**Cell division cycle 5, isoform A (Cdc5), Drosophila melanogaster [Q9W0R0]**

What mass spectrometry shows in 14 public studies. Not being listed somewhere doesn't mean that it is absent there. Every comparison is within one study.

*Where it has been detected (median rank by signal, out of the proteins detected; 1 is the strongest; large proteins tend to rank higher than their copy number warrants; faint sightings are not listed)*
S2R+ cells; rank 980 of 4200 (1 study)
embryo; rank 860 of 1600 (1 study)
prepupa; rank 2600 of 6900 (1 study)
larva; rank 2400 of 5000 (1 study)
head; rank 2800 of 5800 (2 studies, 2400 to 3200)
testis; rank 3300 of 5700 (1 study)

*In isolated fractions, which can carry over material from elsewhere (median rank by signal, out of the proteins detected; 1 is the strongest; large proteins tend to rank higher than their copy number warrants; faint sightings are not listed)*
embryo, nucleus; rank 260 of 3600 (1 study)
L2-4 cells, final pellet; rank 810 of 3300 (1 study)
S2 cells, lipid droplets; rank 930 of 4100 (1 study)
Kc167 cells, nucleus; rank 900 of 3600 (1 study)

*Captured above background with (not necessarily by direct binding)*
Golgi Mgat2-TurboID vs cytosolic V5-TurboID labeling — NeutrAvidin pull-downs of biotinylated proteins from fat body of Drosophila melanogaster larvae 6 h after wing imaginal disc ablation — 2.9-fold (n=3)
ER BirA*G3-ER vs cytosolic V5-TurboID labeling — NeutrAvidin pull-downs of biotinylated proteins from fat body of Drosophila melanogaster larvae 6 h after wing imaginal disc ablation — 2.9-fold (n=3)
Golgi Mgat2-TurboID vs cytosolic V5-TurboID labeling — NeutrAvidin pull-downs of biotinylated proteins from fat body of Drosophila melanogaster larvae 0 h after wing imaginal disc ablation — 3.2-fold (n=3)
ER BirA*G3-ER vs cytosolic V5-TurboID labeling — NeutrAvidin pull-downs of biotinylated proteins from fat body of Drosophila melanogaster larvae 0 h after wing imaginal disc ablation — 6.3-fold (n=3)
Nanos-GFP pull-down vs GFP alone — anti-GFP pull-downs from ovaries of transgenic Drosophila melanogaster flies — quantified only in Nanos (n=3)
UV crosslinked vs non-crosslinked — oligo-dT polyA+ RNA pull-downs from Drosophila S2 cells — quantified only in UV (n=3)
SmD3::HA pull-down vs no-tag control — anti-HA pull-downs from wing imaginal discs of third-instar Drosophila melanogaster larvae — 4.7-fold (n=4)